Title: Sorting nexin-15 (Snx15), Mus musculus

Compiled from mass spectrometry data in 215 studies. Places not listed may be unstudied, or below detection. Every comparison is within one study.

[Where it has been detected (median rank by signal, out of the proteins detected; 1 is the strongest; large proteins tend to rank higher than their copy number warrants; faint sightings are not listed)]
mast cells; no. 1100 of 6600 (1 study)
intestinal crypts; no. 1100 of 4100 (1 study)
reticulocytes; no. 1000 of 2000 (1 study)
small cell lung cancer cells; no. 1800 of 5700 (1 study)
E0771 cells; no. 1800 of 6000 (1 study)
pancreatic cancer cells; no. 2200 of 7100 (1 study)
midbrain; no. 2000 of 5100 (1 study)
quadriceps muscle; no. 1600 of 3100 (1 study)
N9 microglia; no. 2400 of 6300 (1 study)
cortical neurons (Mus musculus with West Nile virus); no. 2200 of 4800 (1 study)
late 1-cell embryo; no. 2300 of 5200 (2 studies, 2200 to 2300)
astrocytes; no. 2600 of 6800 (2 studies, 2400 to 2800)
primary neurons; no. 3100 of 9200 (1 study)
cancer-associated fibroblasts; no. 2400 of 5500 (1 study)
BV-2 cells; no. 3000 of 8100 (1 study)
dentate gyrus; no. 2100 of 3800 (2 studies, 1300 to 2800)
iKras PDAC cells; no. 2400 of 5100 (1 study)
B16 cells; no. 2500 of 5600 (1 study)
splenic red pulp macrophages; no. 2800 of 6400 (1 study)
heart; no. 2500 of 4900 (3 studies, 860 to 2800)
NSC-34 cells; no. 2800 of 6300 (1 study)
immortalized bone marrow-derived macrophages; no. 2700 of 5700 (2 studies, 2600 to 2800)
kidney glomerulus; no. 3300 of 8800 (1 study)
cerebellum; no. 2900 of 6300 (4 studies, 2200 to 4000)
mini-oocytes; no. 2900 of 6000 (1 study)
nucleus accumbens; no. 2700 of 5400 (1 study)
C2C12 cells; no. 3200 of 7200 (1 study)
AML12 cells; no. 2800 of 5800 (2 studies, 2800 to 2900)
prefrontal cortex; no. 2900 of 6200 (3 studies, 2100 to 3200)
fetal liver HSPCs; no. 2100 of 3300 (1 study)
activated splenocytes; no. 2700 of 5000 (1 study)
glomerulus; no. 3000 of 6300 (3 studies, 1800 to 4700)
NIH-3T3 cells; no. 3100 of 6800 (3 studies, 2300 to 4000)
thalamus; no. 3600 of 8800 (1 study)
cerebral cortex; no. 3200 of 6800 (7 studies, 1200 to 4400)
MII oocytes; no. 2800 of 5200 (2 studies, 2700 to 2900)
hippocampus; no. 3000 of 5800 (19 studies, middle half 2500 to 3600)
activated CD4+ T cells; no. 2700 of 4600 (2 studies, 2400 to 2900)
pancreas; no. 3500 of 7900 (1 study)
naive CD4+ T cells; no. 2600 of 4200 (2 studies)
pancreatic islets; no. 3700 of 8500 (2 studies, 3400 to 4000)
cortex; no. 3300 of 6700 (1 study)
striatum; no. 3100 of 5700 (7 studies, 1800 to 5100)
hypothalamus; no. 3200 of 6300 (5 studies, 1500 to 3500)
brain; no. 3300 of 6600 (21 studies, middle half 2500 to 3800)
colon epithelial cells; no. 2800 of 4700 (1 study)
sciatic nerve; no. 3400 of 6700 (4 studies, 2700 to 4600)
microglia; no. 3300 of 6300 (5 studies, 3000 to 3800)
Th17 cells; no. 3300 of 6000 (1 study)
RAW264.7 cells; no. 3300 of 6200 (1 study)
mIMCD3 cells; no. 3100 of 5500 (1 study)
cortical neurons; no. 3500 of 6900 (3 studies, 2600 to 4500)
cortical astrocytes; no. 3400 of 6500 (1 study)
gonadal adipose tissue; no. 3400 of 6400 (1 study)
J774A.1 cells; no. 3300 of 5900 (1 study)
retina; no. 3600 of 6700 (4 studies, 2600 to 4300)
femur; no. 3400 of 6200 (1 study)
forearm bone; no. 3500 of 6400 (1 study)
Paneth cells (Mus musculus with Salmonella enterica); no. 3000 of 4600 (1 study)
lung; no. 3500 of 6000 (6 studies, 2400 to 4800)
BMA3.1A7 cells; no. 3300 of 5500 (1 study)
full-grown oocytes; no. 2900 of 4200 (1 study)
pelvis; no. 3500 of 6100 (1 study)
hepatocytes; no. 3500 of 5900 (2 studies, 1800 to 5100)
activated B cells; no. 4000 of 7800 (2 studies, 3900 to 4100)
kidney; no. 3900 of 7100 (6 studies, 3600 to 4700)
epididymal white adipose tissue; no. 3800 of 6700 (2 studies, 2600 to 4900)
CD4+ T cells; no. 3900 of 7200 (4 studies, 3600 to 4900)
somites; no. 4100 of 7800 (1 study)
bone marrow-derived macrophages; no. 3700 of 6300 (5 studies, 2500 to 4400)
B16-F10 cells; no. 4000 of 7400 (1 study)
embryonic fibroblasts; no. 3800 of 6800 (9 studies, middle half 3500 to 4400)
LM3 cells; no. 3500 of 5800 (1 study)
marginal zone B cells; no. 3300 of 4900 (1 study)
splenic marginal zone B cells; no. 3300 of 4900 (1 study)
colon; no. 3900 of 6800 (2 studies, 3100 to 4700)
muscle stem cells; no. 3900 of 6900 (1 study)
kidney tubules; no. 3900 of 6600 (1 study)
tenocytes; no. 3800 of 6200 (1 study)
B cells; no. 3800 of 6000 (1 study)
neuroblastoma tumor; no. 4400 of 8200 (2 studies, 4100 to 4700)
Th2 cells; no. 4200 of 7200 (1 study)
cultured microglia; no. 4100 of 7000 (1 study)
CD8+ T cells; no. 4300 of 7700 (4 studies, 3500 to 4700)
paw skin; no. 4100 of 6900 (2 studies)
LLC cells; no. 3600 of 5500 (1 study)
right atrium; no. 3600 of 5500 (1 study)
bone marrow; no. 4300 of 7600 (2 studies, 4200 to 4500)
hippocampal neurons; no. 4200 of 7300 (2 studies, 3400 to 5000)
liver; no. 4000 of 6400 (20 studies, middle half 2900 to 4300)
peritoneal macrophages; no. 4200 of 6800 (1 study)
glomeruli; no. 5000 of 9700 (1 study)
Neuro-2a cells; no. 4300 of 7200 (2 studies, 3500 to 5100)
hematopoietic progenitor cells; no. 4200 of 6600 (1 study)
round spermatids; no. 4300 of 7000 (1 study)
intestine; no. 4600 of 7800 (2 studies, 3900 to 5200)
anterior presomitic mesoderm; no. 4600 of 7800 (1 study)
small intestine; no. 4400 of 6900 (1 study)
IMG microglial cells; no. 4600 of 7700 (2 studies, 4600 to 4700)
brown adipose tissue; no. 4400 of 7000 (2 studies, 4000 to 4800)
T cells; no. 4600 of 7400 (1 study)
spinal cord macrophages; no. 4900 of 8400 (1 study)
spleen; no. 4900 of 8200 (6 studies, 2600 to 6200)
visceral adipose tissue; no. 5200 of 8700 (1 study)
dorsal root ganglion; no. 5200 of 8800 (2 studies, 4600 to 5800)
subcutaneous adipose tissue; no. 5200 of 8700 (1 study)
subcutaneous white adipose tissue; no. 4700 of 7100 (2 studies, 3900 to 5400)
liver sinusoidal endothelial cells; no. 4600 of 6500 (1 study)
fibroblasts; no. 5000 of 7900 (1 study)
pluripotent stem cells; no. 4700 of 7000 (1 study)
posterior presomitic mesoderm; no. 4900 of 7400 (1 study)
blood progenitor cells; no. 5300 of 8300 (1 study)
testis; no. 5600 of 8600 (3 studies, 5200 to 6800)

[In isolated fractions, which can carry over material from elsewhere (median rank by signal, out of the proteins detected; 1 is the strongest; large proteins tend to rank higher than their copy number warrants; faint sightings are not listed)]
cerebral cortex, cytosol; no. 2400 of 8200 (1 study)

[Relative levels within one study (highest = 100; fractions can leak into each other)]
BV-2 cells 100, microglia 49, cultured microglia 37
brain 100, heart 71, liver 67, kidney 61, down to lung 30

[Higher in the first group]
primary B cells from mouse lymph nodes; activated vs naive: 1.7x (n=3)
in vitro activated cytotoxic T lymphocytes from mouse, maintained in IL-2; Usp30 knockout vs wild type, both restimulated with anti-CD3 for 4.5 h: 1.6x (n=4)
kidney of C57BL/6J mice; 4 weeks vs 1 week of age: 1.6x (n=10)
cytoplasmic fraction of livers from 3-month-old C57BL/6 mice; hepatocyte-specific Atg7 knockout vs control: 6x
mouse macrophages in culture; Neisseria OMVs (50 µg/mL, 24 h) vs PBS: 1.5x (n=3)
oocyte-like cells (mini-oocytes) induced in culture from mouse embryonic stem cells vs fully grown oocytes collected from ovaries of mice; 4F mini-oocytes (day 21) vs in vivo fully grown oocytes: 1.6x (n=3)
RAW264.7-Dox-Cas9 mouse macrophage cells with Cas9 induced by doxycycline; Psmb7 knockout vs ROSA control knockout, untreated: 1.7x (n=3)
RAW264.7-Dox-Cas9 mouse macrophage cells with Cas9 induced by doxycycline; Psmb7 knockout vs ROSA control knockout, both stimulated with LPS: 1.8x (n=3)

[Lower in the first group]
B cells purified from lymph nodes of adult C57BL/6 mice; anti-CD40 + IL-4 (40 h) vs naive: 1.5x (n=3)
B cells purified from lymph nodes of adult C57BL/6 mice; anti-IgM + anti-CD40 (40 h) vs naive: 2.9x (n=3)
B cells purified from lymph nodes of adult C57BL/6 mice; anti-IgM + anti-CD40 + IL-4 (40 h) vs naive: 1.9x (n=3)
B cells purified from lymph nodes of adult C57BL/6 mice; anti-IgM + IL-4 (40 h) vs naive: 1.8x (n=3)
primary CD4+ T cells from mice transduced with an empty vector; CD3/CD28 activation for 48 h vs non-stimulated, empty vector: 1.9x (n=4)
CD8+ T cells from wild-type mice; CD3/CD28 stimulation for 48 h vs not stimulated, Foxk1 knockout: 2.5x (n=4)
EpCAM+ colonic epithelial cells sorted from distal colon of C57BL/6 mice; wild-type C. rodentium-attached cells (6 dpi) vs uninfected: 2.7x (n=3)
EpCAM+ colonic epithelial cells sorted from distal colon of C57BL/6 mice; CRM12 C. rodentium-attached cells (6 dpi) vs uninfected: 2.7x (n=3)
mouse embryonic fibroblasts and early iPSC colonies during reprogramming with Yamanaka factors; CYLD-deficient vs wild-type, day 3 of reprogramming: 2.8x (n=3)
mouse embryonic fibroblasts and early iPSC colonies during reprogramming with Yamanaka factors; day 3 vs day 0 of reprogramming, CYLD-deficient: 1.6x (n=3)
epiblast-like cells differentiated for 48 h from mouse J1 embryonic stem cells vs naive mouse J1 embryonic stem cells cultured in 2i/LIF; epiblast-like cells (48 h differentiation) vs naive embryonic stem cells, both wild type: 2.4x (n=3)
livers of adult female mice after 24 h fasting; hepatocyte Tsc1 knockout vs wild type: 1.3x (n=4)
primary hepatocytes isolated from liver of adult male C57BL/6NTac mice and 2D-cultured vs liver of adult male C57BL/6NTac mice; 24 h 2D culture of primary hepatocytes vs whole liver: 2.3x (n=8)

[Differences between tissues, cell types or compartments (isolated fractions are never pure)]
Mus musculus; kidney vs brain: 1.6x lower (n=2)
Mus musculus nuclear extract; kidney vs liver, ZT4: 2.5x higher (n=3)
Mus musculus nuclear extract; kidney vs liver, ZT7: 1.9x higher (n=3)
Mus musculus; liver vs brain: 1.7x lower (n=2)
Mus musculus; pDC vs cDC1: 3.8x higher (n=4)

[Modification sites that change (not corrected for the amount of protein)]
S227 phosphorylation (Q91WE1): cultured hippocampal neurons from mouse embryos (DIV21); high KCl (56 mM, 5 min) vs low KCl (5.6 mM, 5 min): 1.5x lower (n=4)